== Soluble intracellular proteome of soil Amycolatopsis sp. BX17 grown without glucose [1-220 of 1320] ==

Amycolatopsis sp. BX17 is a soil actinobacterium isolated from a milpa (maize-based) agroecosystem that inhibits the fungal plant pathogen Fusarium graminearum. Here it was grown for 72 h in medium with no added glucose, and the soluble intracellular proteins were extracted and measured by label-free mass spectrometry. Proteins were identified against the reference proteome of the related species Amycolatopsis azurea, so gene names and annotations come from that genome.

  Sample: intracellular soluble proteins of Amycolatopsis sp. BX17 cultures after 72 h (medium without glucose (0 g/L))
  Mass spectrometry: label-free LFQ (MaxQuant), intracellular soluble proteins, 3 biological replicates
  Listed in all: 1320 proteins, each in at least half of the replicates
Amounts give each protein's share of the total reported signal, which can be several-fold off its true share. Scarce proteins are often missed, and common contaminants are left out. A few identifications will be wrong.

1. groL (60 kDa chaperonin) [M2QB64] — 6.2%
2. atpD (ATP synthase subunit beta) [M2QT09] — 4.2%
3. atpA (ATP synthase subunit alpha) [M2PYE6] — 3.9%
4. tuf (Elongation factor Tu) [M2Q8Z5] — 3.7%
5. dnaK (Chaperone protein DnaK) [M2NSN2] — 2.9%
6. eno (Enolase) [M2QNI1] — 1.5%
7. pckG (Phosphoenolpyruvate carboxykinase) [M2Q6X9] — 1.4%
8. atpF (ATP synthase subunit b) [M2QCA0] — 1.4%
9. metE (5-methyltetrahydropteroyltriglutamate--homocysteine methyltransferase) [M2QQJ2] — 1.2%
10. C791_0561 (4-hydroxyphenylpyruvate dioxygenase) [M2Q5G1] — 1%
11. C791_7982 (Isocitrate dehydrogenase) [M2Q7W2] — 1%
12. metK (S-adenosylmethionine synthase) [M2QQT1] — 1%
13. C791_6514 (Dihydrolipoyl dehydrogenase) [M2QB98] — 0.99%
14. rpoC (DNA-directed RNA polymerase subunit beta) [M2PSR8] — 0.93%
15. C791_3600 (DNA-binding protein HU) [M2PP29] — 0.9%
16. atpH (ATP synthase subunit delta) [M2P3C3] — 0.89%
17. atpG (ATP synthase gamma chain) [M2QUJ3] — 0.89%
18. C791_0937 (Transcriptional regulator, PadR family) [M2Q4J8] — 0.85%
19. C791_1337 (Aliphatic amidase amiE) [M2Q814] — 0.79%
20. groS (10 kDa chaperonin) [M2QR88] — 0.79%
21. C791_8385 (cAMP-binding protein) [M2PDT4] — 0.78%
22. C791_0018 (Homogentisate 1,2-dioxygenase) [M2PZG4] — 0.78%
23. mdh (Malate dehydrogenase) [M2QFS6] — 0.76%
24. C791_3167 (Alanine dehydrogenase) [M2QUZ3] — 0.75%
25. C791_7220 (ATP-dependent Clp protease) [M2PVH2] — 0.74%
26. C791_3174 (Dihydrolipoamide succinyltransferase) [M2P3Q6] — 0.7%
27. clpP (ATP-dependent Clp protease proteolytic subunit) [M2Q2E0] — 0.69%
28. C791_6962 (Glyceraldehyde-3-phosphate dehydrogenase) [M2P1M8] — 0.68%
29. rpoB (DNA-directed RNA polymerase subunit beta) [M2NK81] — 0.63%
30. prcB (Proteasome subunit beta) [M2QRS4] — 0.59%
31. C791_4063 (SSU ribosomal protein S1p) [M2QGG9] — 0.58%
32. rpsD (30S ribosomal protein S4) [M2NKC6] — 0.58%
33. C791_6515 (Dihydrolipoamide acetyltransferase component of pyruvate dehydrogenase complex) [M2QD69] — 0.57%
34. rpsG (30S ribosomal protein S7) [M2PST1] — 0.56%
35. rpoA (DNA-directed RNA polymerase subunit alpha) [M2PSW1] — 0.55%
36. tig (Trigger factor) [M2PNL7] — 0.54%
37. katG (Catalase-peroxidase) [M2NS05] — 0.52%
38. C791_6722 (Glutamate-binding protein of ABC transporter system) [M2PW79] — 0.5%
39. C791_1630 (Aconitate hydratase) [M2QTY5] — 0.5%
40. sucC (Succinate--CoA ligase) [M2PVJ9] — 0.49%
41. rpsE (30S ribosomal protein S5) [M2Q769] — 0.47%
42. sucD (Succinate--CoA ligase) [M2QA76] — 0.47%
43. C791_7943 (Catalase) [M2PF36] — 0.46%
44. fusA (Elongation factor G) [M2Q754] — 0.45%
45. C791_2548 (Citrate synthase) [M2QK18] — 0.44%
46. C791_2728 (Phage shock protein A (IM30), suppresses sigma54-dependent transcription) [M2PQU5] — 0.43%
47. C791_7224 (Histone protein Lsr2) [M2NN38] — 0.43%
48. rpsB (30S ribosomal protein S2) [M2PTH2] — 0.42%
49. C791_3635 (NAD-specific glutamate dehydrogenase) [M2QJM1] — 0.42%
50. C791_6055 (Uroporphyrinogen-III methyltransferase) [M2QSR3] — 0.42%
51. C791_6844 (Pyruvate dehydrogenase E1 component) [M2NNA2] — 0.42%
52. acsA (Acetyl-coenzyme A synthetase) [M2PSL6] — 0.42%
53. pat (Putative phenylalanine aminotransferase) [M2PZV8] — 0.4%
54. prcA (Proteasome subunit alpha) [M2QTK0] — 0.39%
55. C791_7003 (Integration host factor) [M2QAJ9] — 0.37%
56. C791_2625 (Superoxide dismutase) [M2QMQ4] — 0.37%
57. rplD (50S ribosomal protein L4) [M2PST5] — 0.37%
58. rplC (50S ribosomal protein L3) [M2NKA0] — 0.36%
59. C791_0122 (Aminopeptidase Y (Arg, Lys, Leu preference)) [M2QVZ3] — 0.36%
60. C791_3957 (Preprotein translocase subunit YajC) [M2Q238] — 0.36%
61. C791_7546 (Fructose-bisphosphate aldolase class II) [M2P124] — 0.35%
62. C791_5827 (Methylmalonate-semialdehyde dehydrogenase) [M2QFL5] — 0.35%
63. C791_5974 (Cold shock protein CspA) [M2PIU4] — 0.35%
64. pnp (Polyribonucleotide nucleotidyltransferase) [M2QJK0] — 0.33%
65. ahcY (Adenosylhomocysteinase) [M2QCW7] — 0.31%
66. rplB (50S ribosomal protein L2) [M2Q901] — 0.31%
67. rplM (50S ribosomal protein L13) [M2PSX5] — 0.29%
68. rplL (50S ribosomal protein L7/L12) [M2P248] — 0.29%
69. C791_4271 (Putative stomatin/prohibitin-family membrane protease subunit YbbK) [M2QTU6] — 0.29%
70. rplF (50S ribosomal protein L6) [M2NKB2] — 0.29%
71. C791_2771 (Putative oxidoreductase) [M2QJU9] — 0.28%
72. rpsP (30S ribosomal protein S16) [M2PTI9] — 0.27%
73. rpsC (30S ribosomal protein S3) [M2PST9] — 0.27%
74. C791_7011 (Pleiotropic negative regulator) [M2PWM6] — 0.27%
75. rplV (50S ribosomal protein L22) [M2NKA4] — 0.26%
76. atpB (ATP synthase subunit a) [M2QUJ8] — 0.26%
77. arc (AAA ATPase forming ring-shaped complexes) [M2QTJ0] — 0.26%
78. secA (Protein translocase subunit SecA) [M2P3T5] — 0.26%
79. ndk (Nucleoside diphosphate kinase) [M2NUL1] — 0.26%
80. C791_7638 (3-hydroxybutyryl-CoA dehydrogenase) [M2QQC4] — 0.26%
81. C791_8212 (3-ketoacyl-CoA thiolase) [M2Q994] — 0.25%
82. rplJ (50S ribosomal protein L10) [M2PX36] — 0.25%
83. rpsI (30S ribosomal protein S9) [M2Q7A3] — 0.24%
84. C791_3214 (DNA-binding response regulator mtrA) [M2P3U0] — 0.24%
85. C791_5433 (Electron transfer flavoprotein, alpha subunit) [M2QDN2] — 0.24%
86. C791_1538 (Uncharacterized protein) [M2QN29] — 0.23%
87. alaS (Alanine--tRNA ligase) [M2Q3W4] — 0.22%
88. C791_6951 (Transketolase) [M2PWH3] — 0.21%
89. C791_5300 (Putative signal peptide peptidase) [M2QDZ7] — 0.21%
90. clpB (Chaperone protein ClpB) [M2NSM5] — 0.21%
91. nusG (Transcription termination/antitermination protein NusG) [M2PX31] — 0.21%
92. C791_3284 (Oligopeptide ABC transporter, periplasmic oligopeptide-binding protein OppA) [M2NVP4] — 0.21%
93. C791_5406 (Peptidyl-prolyl cis-trans isomerase) [M2QGE6] — 0.2%
94. C791_2951 (Ornithine aminotransferase) [M2NW35] — 0.2%
95. pepA (Probable cytosol aminopeptidase) [M2QD65] — 0.2%
96. C791_5990 (6-phosphogluconate dehydrogenase, decarboxylating) [M2NQ33] — 0.2%
97. rplE (50S ribosomal protein L5) [M2Q765] — 0.2%
98. C791_5823 (Enoyl-CoA hydratase) [M2PK01] — 0.2%
99. C791_0335 (Glutamine synthetase) [M2Q7Z3] — 0.2%
100. C791_0318 (UPF0182 protein C791_0318) [M2PRN9] — 0.2%
101. rplR (50S ribosomal protein L18) [M2PSU8] — 0.2%
102. C791_7628 (S-adenosyl methyltransferase) [M2QQB1] — 0.19%
103. C791_6164 (UPF0234 protein C791_6164) [M2QAV6] — 0.19%
104. rpsJ (30S ribosomal protein S10) [M2PDX1] — 0.19%
105. infB (Translation initiation factor IF-2) [M2Q694] — 0.19%
106. C791_0716 (Aldehyde dehydrogenase, PaaZ) [M2NIJ2] — 0.19%
107. C791_2933 (Delta-1-pyrroline-5-carboxylate dehydrogenase) [M2QJ60] — 0.19%
108. rplQ (50S ribosomal protein L17) [M2Q783] — 0.18%
109. C791_6094 (NADH-quinone oxidoreductase) [M2QR04] — 0.18%
110. rpsM (30S ribosomal protein S13) [M2Q778] — 0.18%
111. glyA (Serine hydroxymethyltransferase) [M2QHX2] — 0.17%
112. tpiA (Triosephosphate isomerase) [M2QSH8] — 0.17%
113. C791_2271 (Molybdenum cofactor biosynthesis protein MoaB) [M2NXD2] — 0.17%
114. rplA (50S ribosomal protein L1) [M2QAY1] — 0.17%
115. C791_5344 (Nuclear export factor GLE1) [M2PZ83] — 0.17%
116. C791_5830 (2-methylcitrate dehydratase) [M2PYQ4] — 0.17%
117. C791_4680 (Pyruvate dehydrogenase E1 component beta subunit) [M2NT31] — 0.17%
118. rpsH (30S ribosomal protein S8) [M2PDY4] — 0.17%
119. C791_3647 (Membrane alanine aminopeptidase N) [M2NUD5] — 0.16%
120. C791_6119 (2-oxoglutarate oxidoreductase, alpha subunit) [M2QR28] — 0.16%
121. rplS (50S ribosomal protein L19) [M2NZ30] — 0.16%
122. C791_6491 (Cytochrome c oxidase polypeptide II) [M2PHY9] — 0.15%
123. sigA (RNA polymerase sigma factor SigA) [M2PWJ3] — 0.15%
124. hppA (K(+)-insensitive pyrophosphate-energized proton pump) [M2QFS2] — 0.15%
125. C791_7208 (Antibiotic biosynthesis monooxygenase) [M2PGQ9] — 0.15%
126. C791_2392 (Carboxypeptidase-related protein) [M2Q5Y2] — 0.15%
127. gyrA (DNA gyrase subunit A) [M2Q7W8] — 0.15%
128. rplI (50S ribosomal protein L9) [M2PQT8] — 0.15%
129. C791_4143 (Fumarylacetoacetase) [M2NTU4] — 0.15%
130. ddl (D-alanine--D-alanine ligase) [M2NV81] — 0.15%
131. rplN (50S ribosomal protein L14) [M2NKA8] — 0.14%
132. thyX (Flavin-dependent thymidylate synthase) [M2Q4J7] — 0.14%
133. C791_6935 (Iron-sulfur cluster assembly ATPase protein SufC) [M2QSF0] — 0.14%
134. leuB (3-isopropylmalate dehydrogenase) [M2NRF4] — 0.14%
135. C791_5580 (Dihydrolipoyl dehydrogenase) [M2PY11] — 0.14%
136. htpG (Chaperone protein HtpG) [M2PWR8] — 0.14%
137. rplO (50S ribosomal protein L15) [M2PDY9] — 0.14%
138. C791_4183 (Pup ligase PafA protein) [M2P2G7] — 0.14%
139. tsf (Elongation factor Ts) [M2QPZ0] — 0.13%
140. C791_4681 (Pyruvate dehydrogenase E1 component alpha subunit) [M2Q0R0] — 0.13%
141. C791_3475 (Putative carboxyvinyl-carboxyphosphonate phosphorylmutase) [M2QI27] — 0.13%
142. pafA (Pup--protein ligase) [M2QRT4] — 0.13%
143. C791_0984 (Zinc protease) [M2PBK7] — 0.13%
144. C791_2174 (Acyl-CoA dehydrogenase, short-chain specific) [M2QLG6] — 0.13%
145. C791_0983 (Peptidase M16) [M2Q6G8] — 0.13%
146. C791_3152 (Isovaleryl-CoA dehydrogenase) [M2QUX8] — 0.13%
147. C791_0570 (Gamma-aminobutyrate alpha-ketoglutarate aminotransferase) [M2NIN0] — 0.13%
148. C791_7313 (Primosomal protein) [M2PGA1] — 0.12%
149. C791_3569 (Uncharacterized protein) [M2Q3D4] — 0.12%
150. C791_0321 (Collagen alpha 1(I) chain) [M2PCY1] — 0.12%
151. C791_0373 (Putative ATP-dependent RNA helicase) [M2PRH1] — 0.12%
152. C791_1837 (Malate synthase) [M2Q7K3] — 0.12%
153. ilvC (Ketol-acid reductoisomerase (NADP(+))) [M2PYX8] — 0.12%
154. C791_5432 (Electron transfer flavoprotein, beta subunit) [M2PYU3] — 0.12%
155. leuA (2-isopropylmalate synthase) [M2PTM3] — 0.12%
156. infC (Translation initiation factor IF-3) [M2QEJ4] — 0.12%
157. C791_1517 (Beta sliding clamp) [M2Q7W3] — 0.12%
158. rplP (50S ribosomal protein L16) [M2Q762] — 0.12%
159. topA (DNA topoisomerase 1) [M2QFR7] — 0.12%
160. ftsH (ATP-dependent zinc metalloprotease FtsH) [M2PQX7] — 0.12%
161. rplX (50S ribosomal protein L24) [M2PSU4] — 0.11%
162. pfp (Pyrophosphate--fructose 6-phosphate 1-phosphotransferase) [M2NNM5] — 0.11%
163. C791_4220 (Putative dipeptidase PepE) [M2QRX2] — 0.11%
164. C791_5577 (Cytoplasmic protein) [M2QEU7] — 0.11%
165. C791_6845 (DUF3052 domain-containing protein) [M2PVP2] — 0.11%
166. C791_7390 (Thiol peroxidase, Bcp-type) [M2PUQ3] — 0.11%
167. C791_5474 (D-3-phosphoglycerate dehydrogenase) [M2QFW3] — 0.11%
168. C791_0743 (Single-stranded DNA-binding protein) [M2PC38] — 0.11%
169. C791_3929 (Putative oxygenase subunit) [M2PN80] — 0.11%
170. C791_6721 (Putative glutamate uptake system ATP-binding protein) [M2NNV0] — 0.11%
171. C791_4082 (Branched-chain amino acid ABC transporter, amino acid-binding protein) [M2NTP3] — 0.11%
172. C791_4683 (Acetylornithine deacetylase) [M2QHX7] — 0.11%
173. C791_7322 (Putative lipoprotein) [M2QBD8] — 0.11%
174. C791_8394 (LysR family transcriptional regulator) [M2Q8W2] — 0.11%
175. pdxH (Pyridoxine/pyridoxamine 5-phosphate oxidase) [M2QMK4] — 0.11%
176. rho (Transcription termination factor Rho) [M2PYG4] — 0.11%
177. proS (Proline--tRNA ligase) [M2QPS3] — 0.11%
178. C791_2780 (DUF885 domain-containing protein) [M2Q4T1] — 0.1%
179. C791_6659 (Aspartate transaminase) [M2QCI9] — 0.1%
180. C791_4679 (Dihydrolipoamide acetyltransferase component of pyruvate dehydrogenase complex) [M2PLZ7] — 0.1%
181. C791_3823 (Phosphate starvation-inducible protein PhoH) [M2Q2T5] — 0.1%
182. rpmC (50S ribosomal protein L29) [M2Q906] — 0.099%
183. C791_5832 (Citrate synthase) [M2QFM2] — 0.098%
184. secE (Protein translocase subunit SecE) [M2QT53] — 0.098%
185. C791_6506 (Branched-chain-amino-acid aminotransferase) [M2PHZ9] — 0.098%
186. C791_3632 (ABC transporter ATP-binding protein) [M2NUC2] — 0.096%
187. C791_8104 (Methylcrotonyl-CoA carboxylase biotin-containing subunit) [M2QPR5] — 0.096%
188. C791_2113 (Enoyl-CoA hydratase) [M2Q684] — 0.096%
189. C791_6937 (Iron-sulfur cluster assembly protein SufB) [M2P1K9] — 0.096%
190. adk (Adenylate kinase) [M2Q922] — 0.095%
191. C791_2907 (Two component transcriptional regulator, LuxR family) [M2Q420] — 0.095%
192. C791_1500 (Thioredoxin reductase) [M2PTY6] — 0.094%
193. C791_0569 (Aldehyde dehydrogenase) [M2PC87] — 0.093%
194. rpsO (30S ribosomal protein S15) [M2Q4I6] — 0.093%
195. C791_7858 (Dipeptide-binding ABC transporter) [M2PES9] — 0.093%
196. C791_6093 (NADH-quinone oxidoreductase subunit F) [M2QAQ6] — 0.092%
197. guaB (Inosine-5-monophosphate dehydrogenase) [M2PE85] — 0.091%
198. C791_2526 (Putative integration host factor) [M2NWQ9] — 0.091%
199. C791_7639 (DUF3073 domain-containing protein) [M2QSA6] — 0.09%
200. C791_2954 (Methylenetetrahydromethanopterin reductase) [M2QLP0] — 0.09%
201. C791_3235 (Phosphomannomutase) [M2QCX3] — 0.089%
202. rpmF (50S ribosomal protein L32) [M2NT05] — 0.088%
203. C791_3286 (GTP-binding protein TypA/BipA) [M2QIT9] — 0.087%
204. grpE (Protein GrpE) [M2PLI8] — 0.086%
205. glyQS (Glycine--tRNA ligase) [M2QK83] — 0.086%
206. C791_7881 (Aspartokinase) [M2Q881] — 0.086%
207. C791_2642 (Cold shock protein CspC) [M2NX14] — 0.085%
208. purL (Phosphoribosylformylglycinamidine synthase subunit PurL) [M2P183] — 0.085%
209. gpmA (2,3-bisphosphoglycerate-dependent phosphoglycerate mutase) [M2NJZ5] — 0.084%
210. secD (Protein translocase subunit SecD) [M2NU51] — 0.083%
211. rplT (50S ribosomal protein L20) [M2PXS5] — 0.083%
212. gatA (Glutamyl-tRNA(Gln) amidotransferase subunit A) [M2NRD0] — 0.082%
213. greA (Transcription elongation factor GreA) [M2PCB4] — 0.082%
214. C791_4516 (cAMP-binding protein) [M2PM81] — 0.082%
215. C791_6499 (Potassium channel beta chain) [M2QB85] — 0.081%
216. dxs (1-deoxy-D-xylulose-5-phosphate synthase) [M2Q3Z5] — 0.081%
217. C791_5398 (Uncharacterized protein) [M2NRU8] — 0.081%
218. C791_0503 (Enoyl-CoA hydratase) [M2Q7F3] — 0.08%
219. C791_2395 (NADH dehydrogenase) [M2PS31] — 0.079%
220. C791_6023 (Heparin-binding hemagglutinin) [M2QEE3] — 0.079%

Chaperonin GroEL, DnaK, ATP synthase subunits and elongation factor Tu rank highest, as expected for a bacterial cytosol. Enzymes of the tricarboxylic acid cycle and pyruvate dehydrogenase are prominent, and so are phosphoenolpyruvate carboxykinase and the tyrosine-degradation enzymes 4-hydroxyphenylpyruvate dioxygenase and homogentisate dioxygenase. This fits a gluconeogenic state in cells using amino acids for carbon.